**Protein content of the exorbital lacrimal gland of adult male BALB/c mice (1 to 292 of 1460)**

Exorbital lacrimal glands were taken from 38-week-old male BALB/c mice and whole-tissue protein extracts were analysed by label-free mass spectrometry. These wild-type animals served as healthy controls for an NOD-derived mouse strain that develops lymphocytic infiltration of the lacrimal gland and aqueous-deficient dry eye, a model of Sjögren's disease. The lacrimal gland is an exocrine gland whose acinar cells produce most of the aqueous part of the tear film.

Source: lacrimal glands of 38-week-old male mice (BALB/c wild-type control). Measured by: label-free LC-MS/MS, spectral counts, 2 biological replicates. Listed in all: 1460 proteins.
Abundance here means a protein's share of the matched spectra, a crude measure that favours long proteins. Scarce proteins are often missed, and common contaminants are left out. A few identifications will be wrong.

1. P4hb Protein disulfide-isomerase [4.1%]
2. Mup4 Major urinary protein 4 [3.4%]
3. Calr Calreticulin [1.5%]
4. Actb Actin, cytoplasmic 1 [1.4%]
5. Hspa5 Endoplasmic reticulum chaperone BiP [1.4%]
6. Leg1 Protein LEG1 homolog [1.4%]
7. Hsp90b1 Endoplasmin [1.3%]
8. Lpo Lactoperoxidase [1.1%]
9. Scgb1b20 ABPA20 [1.1%]
10. Slc27a2 Long-chain fatty acid transport protein 2 [1%]
11. Eef1a1 Elongation factor 1-alpha 1 [1%]
12. Obp1a Odorant-binding protein 1a [0.98%]
13. Atp5f1b ATP synthase F(1) complex catalytic subunit beta, mitochondrial [0.89%]
14. Hyou1 Hypoxia up-regulated protein 1 [0.8%]
15. Eef2 Elongation factor 2 [0.77%]
16. Hsd17b4 Peroxisomal multifunctional enzyme type 2 [0.75%]
17. Agr2 Anterior gradient protein 2 homolog [0.7%]
18. Scgb2b2 Secretoglobin family 2B member 2 [0.65%]
19. Pdia3 Protein disulfide-isomerase A3 [0.64%]
20. Krt8 Keratin, type II cytoskeletal 8 [0.64%]
21. Krt18 Keratin, type I cytoskeletal 18 [0.6%]
22. Scgb2b7 ABPBG7 [0.57%]
23. Uggt1 UDP-glucose:glycoprotein glucosyltransferase 1 [0.56%]
24. Cltc Clathrin heavy chain 1 [0.54%]
25. Vcp Transitional endoplasmic reticulum ATPase [0.51%]
26. Rpn2 Dolichyl-diphosphooligosaccharide--protein glycosyltransferase subunit 2 [0.47%]
27. Hspd1 60 kDa heat shock protein, mitochondrial [0.46%]
28. Atp5f1a ATP synthase F(1) complex subunit alpha, mitochondrial [0.45%]
29. Rab1a Ras-related protein Rab-1A [0.45%]
30. Obp1b Odorant-binding protein 1b [0.43%]
31. Gm5938 Predicted gene 5938 [0.39%]
32. Dync1h1 Cytoplasmic dynein 1 heavy chain 1 [0.38%]
33. Myh9 Myosin-9 [0.37%]
34. Snd1 Staphylococcal nuclease domain-containing protein 1 [0.37%]
35. Ces1d Carboxylesterase 1D [0.35%]
36. Rps12 Small ribosomal subunit protein eS12 [0.35%]
37. Rpn1 Dolichyl-diphosphooligosaccharide--protein glycosyltransferase subunit 1 [0.34%]
38. Lman1 Protein ERGIC-53 [0.32%]
39. Aldh6a1 Methylmalonate-semialdehyde/malonate-semialdehyde dehydrogenase [acylating], mitochondrial [0.32%]
40. Copb1 Coatomer subunit beta [0.32%]
41. Man2a1 Alpha-mannosidase 2 [0.32%]
42. Eif5a Eukaryotic translation initiation factor 5A-1 [0.32%]
43. Sptan1 Spectrin alpha chain, non-erythrocytic 1 [0.3%]
44. Erp44 Endoplasmic reticulum resident protein 44 [0.3%]
45. Vars1 Valine--tRNA ligase [0.29%]
46. Hadha Trifunctional enzyme subunit alpha, mitochondrial [0.29%]
47. Pdia4 Protein disulfide-isomerase A4 [0.29%]
48. A0ABJ3HPG1 Uncharacterized protein [0.28%]
49. Aco2 Aconitate hydratase, mitochondrial [0.28%]
50. Hdlbp Vigilin [0.27%]
51. Copg1 Coatomer subunit gamma-1 [0.27%]
52. Scgb2b24 Secretoglobin family 2B member 24 [0.27%]
53. Copa Coatomer subunit alpha [0.26%]
54. Tmed10 Transmembrane emp24 domain-containing protein 10 [0.26%]
55. Aass Alpha-aminoadipic semialdehyde synthase, mitochondrial [0.26%]
56. Tubb4b Tubulin beta-4B chain [0.26%]
57. Ddost Dolichyl-diphosphooligosaccharide--protein glycosyltransferase 48 kDa subunit [0.26%]
58. Sec31a Protein transport protein Sec31A [0.25%]
59. Prom2 Prominin-2 [0.25%]
60. Hspa8 Heat shock cognate 71 kDa protein [0.25%]
61. Uba1 Ubiquitin-like modifier-activating enzyme 1 [0.24%]
62. Col6a3 Collagen alpha-3(VI) chain [0.23%]
63. Eif4a1 Eukaryotic initiation factor 4A-I [0.23%]
64. Rrbp1 Ribosome-binding protein 1 [0.23%]
65. Nucb2 Nucleobindin-2 [0.23%]
66. Tuba1c Tubulin alpha-1C chain [0.23%]
67. Prdx6 Peroxiredoxin-6 [0.23%]
68. Sec61a1 Protein transport protein Sec61 subunit alpha isoform 1 [0.22%]
69. Anxa6 Annexin A6 [0.22%]
70. Lipo1 Lipase [0.22%]
71. Fasn Fatty acid synthase [0.22%]
72. Pcx Pyruvate carboxylase [0.22%]
73. Ganab Neutral alpha-glucosidase AB [0.22%]
74. Aldh2 Aldehyde dehydrogenase, mitochondrial [0.22%]
75. Aldh3b2 Aldehyde dehydrogenase family 3 member B2 [0.21%]
76. Hsp90ab1 Heat shock protein HSP 90-beta [0.21%]
77. Uso1 General vesicular transport factor p115 [0.21%]
78. Canx Calnexin [0.21%]
79. Sptbn1 Spectrin beta chain, non-erythrocytic 1 [0.2%]
80. Surf4 Surfeit locus protein 4 [0.2%]
81. Gdi2 Rab GDP dissociation inhibitor beta [0.2%]
82. Idh2 Isocitrate dehydrogenase [NADP], mitochondrial [0.2%]
83. Ywhae 14-3-3 protein epsilon [0.19%]
84. Atp2a2 Sarcoplasmic/endoplasmic reticulum calcium ATPase 2 [0.19%]
85. Car6 Carbonic anhydrase 6 [0.19%]
86. Sec23b Protein transport protein Sec23B [0.19%]
87. Acaa1a 3-ketoacyl-CoA thiolase A, peroxisomal [0.19%]
88. Actn4 Alpha-actinin-4 [0.18%]
89. Pdia6 Protein disulfide-isomerase A6 [0.18%]
90. Bcat2 Branched-chain-amino-acid aminotransferase, mitochondrial [0.18%]
91. Mdh2 Malate dehydrogenase, mitochondrial [0.18%]
92. Copb2 Coatomer subunit beta' [0.18%]
93. Dnajc3 DnaJ homolog subfamily C member 3 [0.18%]
94. Arf4 ADP-ribosylation factor 4 [0.18%]
95. Gcn1 Stalled ribosome sensor GCN1 [0.18%]
96. Golgb1 Golgb1 protein [0.17%]
97. Tmed9 Transmembrane emp24 domain-containing protein 9 [0.17%]
98. Txndc5 Thioredoxin domain-containing protein 5 [0.17%]
99. Anpep Aminopeptidase N [0.16%]
100. Ap1b1 AP-1 complex subunit beta-1 [0.16%]
101. Aldh9a1 4-trimethylaminobutyraldehyde dehydrogenase [0.16%]
102. Arf1 ADP-ribosylation factor 1 [0.16%]
103. Ywhaz 14-3-3 protein zeta/delta [0.15%]
104. Tkt Transketolase [0.15%]
105. Acaa2 3-ketoacyl-CoA thiolase, mitochondrial [0.15%]
106. Acox1 Peroxisomal acyl-coenzyme A oxidase 1 [0.15%]
107. Ppia Peptidyl-prolyl cis-trans isomerase A [0.15%]
108. Aldh3a2 Aldehyde dehydrogenase family 3 member A2 [0.15%]
109. Rpsa Small ribosomal subunit protein uS2 [0.15%]
110. Hsd17b11 Estradiol 17-beta-dehydrogenase 11 [0.15%]
111. Ptbp1 Polypyrimidine tract-binding protein 1 [0.15%]
112. Etfa Electron transfer flavoprotein subunit alpha, mitochondrial [0.15%]
113. Cyp2f2 Cytochrome P450 2F2 [0.15%]
114. Eif3a Eukaryotic translation initiation factor 3 subunit A [0.15%]
115. Eef1g Elongation factor 1-gamma [0.15%]
116. Mdh1 Malate dehydrogenase, cytoplasmic [0.14%]
117. Selenbp1 Methanethiol oxidase [0.14%]
118. Rab3d Ras-related protein Rab-3D [0.14%]
119. Scgb1b2 ABPA2 [0.14%]
120. Aldh7a1 Alpha-aminoadipic semialdehyde dehydrogenase [0.14%]
121. Dld Dihydrolipoyl dehydrogenase, mitochondrial [0.14%]
122. Lmna Prelamin-A/C [0.14%]
123. Cyp2b10 Cytochrome P450 2B10 [0.14%]
124. Myh11 Myosin-11 [0.13%]
125. Rps3 Small ribosomal subunit protein uS3 [0.13%]
126. Tln1 Talin-1 [0.13%]
127. Ndufs1 NADH-ubiquinone oxidoreductase 75 kDa subunit, mitochondrial [0.13%]
128. Lcp1 Plastin-2 [0.13%]
129. Nucb1 Nucleobindin-1 [0.13%]
130. Pck2 Phosphoenolpyruvate carboxykinase [GTP], mitochondrial [0.13%]
131. Pabpc1 Polyadenylate-binding protein 1 [0.13%]
132. H2bc4 Histone H2B type 1-C/E/G [0.13%]
133. Gm1553 Lacrein [0.13%]
134. Sars1 Serine--tRNA ligase, cytoplasmic [0.13%]
135. Nans N-acetylneuraminate-9-phosphate synthase [0.13%]
136. Pcca Propionyl-CoA carboxylase alpha chain, mitochondrial [0.13%]
137. Mia3 Transport and Golgi organization protein 1 homolog [0.13%]
138. Cpd Carboxypeptidase D [0.13%]
139. Acadl Long-chain specific acyl-CoA dehydrogenase, mitochondrial [0.12%]
140. Ppib Peptidyl-prolyl cis-trans isomerase B [0.12%]
141. Manf Mesencephalic astrocyte-derived neurotrophic factor [0.12%]
142. Cbr2 Carbonyl reductase [NADPH] 2 [0.12%]
143. Dcn Decorin [0.12%]
144. Rack1 Small ribosomal subunit protein RACK1 [0.12%]
145. Eprs1 Bifunctional glutamate/proline--tRNA ligase [0.12%]
146. Srp68 Signal recognition particle subunit SRP68 [0.12%]
147. Fh Fumarate hydratase, mitochondrial [0.12%]
148. Pkm Pyruvate kinase PKM [0.12%]
149. Pgk1 Phosphoglycerate kinase 1 [0.11%]
150. Iqgap1 Ras GTPase-activating-like protein IQGAP1 [0.11%]
151. Prdx1 Peroxiredoxin-1 [0.11%]
152. Eif3b Eukaryotic translation initiation factor 3 subunit B [0.11%]
153. Arcn1 Coatomer subunit delta [0.11%]
154. Ufl1 E3 UFM1-protein ligase 1 [0.11%]
155. Abo Histo-blood group ABO system transferase [0.11%]
156. Cs Citrate synthase, mitochondrial [0.11%]
157. Tmed2 Transmembrane emp24 domain-containing protein 2 [0.11%]
158. Fbn1 Fibrillin-1 [0.11%]
159. Mia2 Melanoma inhibitory activity protein 2 [0.11%]
160. Cand1 Cullin-associated NEDD8-dissociated protein 1 [0.11%]
161. Rars1 Arginine--tRNA ligase, cytoplasmic [0.11%]
162. Hsd17b10 3-hydroxyacyl-CoA dehydrogenase type-2 [0.11%]
163. Iqgap2 Ras GTPase-activating-like protein IQGAP2 [0.11%]
164. Uqcrc1 Cytochrome b-c1 complex subunit 1, mitochondrial [0.11%]
165. Sec14l4 SEC14-like protein 4 [0.11%]
166. Park7 Parkinson disease protein 7 homolog [0.11%]
167. Pccb Propionyl-CoA carboxylase beta chain, mitochondrial [0.11%]
168. Dhtkd1 2-oxoadipate dehydrogenase complex component E1 [0.11%]
169. Pfn1 Profilin-1 [0.11%]
170. Eif3f Eukaryotic translation initiation factor 3 subunit F [0.11%]
171. Rps15a Small ribosomal subunit protein uS8 [0.11%]
172. Hspa9 Stress-70 protein, mitochondrial [0.11%]
173. Abcd3 ATP-binding cassette sub-family D member 3 [0.1%]
174. Pgam1 Phosphoglycerate mutase 1 [0.1%]
175. Nme2 Nucleoside diphosphate kinase B [0.1%]
176. Psmd2 26S proteasome non-ATPase regulatory subunit 2 [0.1%]
177. Plin3 Perilipin-3 [0.1%]
178. Col1a1 Collagen alpha-1(I) chain [0.1%]
179. Ctsd Cathepsin D [0.1%]
180. Immt MICOS complex subunit Mic60 [0.1%]
181. Srp54 Signal recognition particle subunit SRP54 [0.1%]
182. Gsta3 Glutathione S-transferase A3 [0.1%]
183. Hbb-b2 Hemoglobin subunit beta-2 [0.099%]
184. Hnrnpk Heterogeneous nuclear ribonucleoprotein K [0.099%]
185. Nbas Neuroblastoma amplified sequence [0.099%]
186. Pebp1 Phosphatidylethanolamine-binding protein 1 [0.097%]
187. Got2 Aspartate aminotransferase, mitochondrial [0.097%]
188. Pdhb Pyruvate dehydrogenase E1 component subunit beta, mitochondrial [0.097%]
189. Gstm2 Glutathione S-transferase Mu 2 [0.096%]
190. Eno1 Alpha-enolase [0.096%]
191. Sec24d SEC24 homolog D, COPII coat complex component [0.096%]
192. Eif4g1 Eukaryotic translation initiation factor 4 gamma 1 [0.096%]
193. Anxa5 Annexin A5 [0.095%]
194. Mtarc2 Mitochondrial amidoxime reducing component 2 [0.094%]
195. Nars1 Asparagine--tRNA ligase, cytoplasmic [0.094%]
196. Pdia5 Protein disulfide-isomerase A5 [0.094%]
197. Ehhadh Peroxisomal bifunctional enzyme [0.093%]
198. Os9 Protein OS-9 [0.093%]
199. Qars1 Glutamine--tRNA ligase [0.093%]
200. Gcat 2-amino-3-ketobutyrate coenzyme A ligase, mitochondrial [0.093%]
201. Sdha Succinate dehydrogenase [ubiquinone] flavoprotein subunit, mitochondrial [0.093%]
202. Acat1 Acetyl-CoA acetyltransferase, mitochondrial [0.092%]
203. Arg1 Arginase-1 [0.092%]
204. Acta2 Actin, aortic smooth muscle [0.092%]
205. Vim Vimentin [0.091%]
206. Hadh Hydroxyacyl-coenzyme A dehydrogenase, mitochondrial [0.091%]
207. Slc3a2 Amino acid transporter heavy chain SLC3A2 [0.091%]
208. Slc25a5 ADP/ATP translocase 2 [0.091%]
209. Gapdh Glyceraldehyde-3-phosphate dehydrogenase [0.091%]
210. Aldoa Fructose-bisphosphate aldolase A [0.091%]
211. Dsp Desmoplakin [0.091%]
212. Me1 NADP-dependent malic enzyme [0.091%]
213. Eif3e Eukaryotic translation initiation factor 3 subunit E [0.09%]
214. Eif5b Eukaryotic translation initiation factor 5B [0.09%]
215. Hspg2 Basement membrane-specific heparan sulfate proteoglycan core protein [0.089%]
216. Lars1 Leucine--tRNA ligase, cytoplasmic [0.089%]
217. Rplp0 Large ribosomal subunit protein uL10 [0.089%]
218. Lama2 Laminin subunit alpha-2 [0.089%]
219. Lap3 Cytosol aminopeptidase [0.089%]
220. Hnrnpa2b1 Heterogeneous nuclear ribonucleoproteins A2/B1 [0.088%]
221. Ivd Isovaleryl-CoA dehydrogenase, mitochondrial [0.088%]
222. Srpra Signal recognition particle receptor subunit alpha [0.088%]
223. Ctnna1 Catenin alpha-1 [0.088%]
224. Ckap4 Cytoskeleton-associated protein 4 [0.088%]
225. Plec Plectin [0.087%]
226. Eppk1 Epiplakin [0.087%]
227. Ddx1 ATP-dependent RNA helicase DDX1 [0.086%]
228. Spcs2 Signal peptidase complex subunit 2 [0.086%]
229. Hexb Beta-hexosaminidase subunit beta [0.086%]
230. Farsb Phenylalanine--tRNA ligase beta subunit [0.086%]
231. Lamb2 Laminin subunit beta-2 [0.086%]
232. Ergic1 Endoplasmic reticulum-Golgi intermediate compartment protein 1 [0.085%]
233. Pa2g4 Proliferation-associated protein 2G4 [0.085%]
234. Pdxdc1 Pyridoxal-dependent decarboxylase domain-containing protein 1 [0.085%]
235. Rps17 Small ribosomal subunit protein eS17 [0.085%]
236. Srprb Signal recognition particle receptor subunit beta [0.084%]
237. Mtco2 Cytochrome c oxidase subunit 2 [0.084%]
238. Col6a1 Collagen alpha-1(VI) chain [0.083%]
239. Gm5570 Uncharacterized protein [0.083%]
240. Pcbp1 Poly(rC)-binding protein 1 [0.083%]
241. Alb Albumin [0.083%]
242. Hm13 Signal peptide peptidase [0.083%]
243. Scfd2 Sec1 family domain-containing protein 2 [0.083%]
244. Jup Junction plakoglobin [0.083%]
245. Uqcrc2 Cytochrome b-c1 complex subunit 2, mitochondrial [0.083%]
246. Abce1 ATP-binding cassette sub-family E member 1 [0.081%]
247. Etfb Electron transfer flavoprotein subunit beta [0.081%]
248. Ldha L-lactate dehydrogenase A chain [0.08%]
249. Dpp3 Dipeptidyl peptidase 3 [0.08%]
250. Actn1 Alpha-actinin-1 [0.08%]
251. Scfd1 Sec1 family domain-containing protein 1 [0.08%]
252. Tpi1 Triosephosphate isomerase [0.08%]
253. Tars1 Threonine--tRNA ligase 1, cytoplasmic [0.08%]
254. Gm12888 Predicted gene, OTTMUSG00000008911 [0.079%]
255. Lrrc59 Leucine-rich repeat-containing protein 59 [0.078%]
256. H2ac21 Histone H2A type 2-B [0.078%]
257. Eif3c Eukaryotic translation initiation factor 3 subunit C [0.078%]
258. Sec24c SEC24 homolog C, COPII coat complex component [0.078%]
259. Vdac1 Non-selective voltage-gated ion channel VDAC1 [0.078%]
260. Ctnnd1 Catenin delta-1 [0.077%]
261. Flnb Filamin-B [0.077%]
262. Taldo1 Transaldolase [0.077%]
263. Srp72 Signal recognition particle subunit SRP72 [0.075%]
264. Hibch 3-hydroxyisobutyryl-CoA hydrolase, mitochondrial [0.075%]
265. Atp1a1 Sodium/potassium-transporting ATPase subunit alpha-1 [0.075%]
266. Rps4x Small ribosomal subunit protein eS4 [0.075%]
267. Gorasp2 Golgi reassembly-stacking protein 2 [0.075%]
268. Npm1 Nucleophosmin [0.075%]
269. Rnh1 Ribonuclease inhibitor [0.075%]
270. Ogdh 2-oxoglutarate dehydrogenase complex component E1 [0.075%]
271. Gbf1 Golgi-specific brefeldin A-resistance guanine nucleotide exchange factor 1 [0.074%]
272. Fkbp11 Peptidyl-prolyl cis-trans isomerase FKBP11 [0.073%]
273. Stt3a Dolichyl-diphosphooligosaccharide--protein glycosyltransferase subunit STT3A [0.073%]
274. Acsl1 Long-chain-fatty-acid--CoA ligase 1 [0.072%]
275. Bckdha 2-oxoisovalerate dehydrogenase subunit alpha, mitochondrial [0.072%]
276. Hnrnpa3 Heterogeneous nuclear ribonucleoprotein A3 [0.072%]
277. Sacm1l Phosphatidylinositol-3-phosphatase SAC1 [0.072%]
278. Fmo5 Flavin-containing monooxygenase 5 [0.072%]
279. Pmm2 Phosphomannomutase 2 [0.072%]
280. Lamc1 Laminin subunit gamma-1 [0.072%]
281. Ddx3x ATP-dependent RNA helicase DDX3X [0.072%]
282. Pgm1 Phosphoglucomutase-1 [0.072%]
283. Mccc1 Methylcrotonoyl-CoA carboxylase subunit alpha, mitochondrial [0.072%]
284. Farsa Phenylalanine--tRNA ligase alpha subunit [0.072%]
285. Utrn Utrophin [0.071%]
286. Kyat3 Kynurenine--oxoglutarate transaminase 3 [0.07%]
287. Vapa Vesicle-associated membrane protein-associated protein A [0.07%]
288. Tpm3-rs7 Tropomyosin 3, related sequence 7 [0.07%]
289. Eif3m Eukaryotic translation initiation factor 3 subunit M [0.07%]
290. Sec22b Vesicle-trafficking protein SEC22b [0.07%]
291. Cyb5r3 NADH-cytochrome b5 reductase 3 [0.07%]
292. Niban1 Protein Niban 1 [0.07%]

Much of the top of the list reflects a gland built for protein secretion: ER folding chaperones such as protein disulfide-isomerase, calreticulin, BiP and endoplasmin sit alongside secreted tear components like lactoperoxidase, odorant-binding proteins 1a and 1b, secretoglobins of the androgen-binding protein family and major urinary protein 4. Keratins 8 and 18 mark the simple glandular epithelium. Hemoglobin chains come from blood retained in the excised tissue.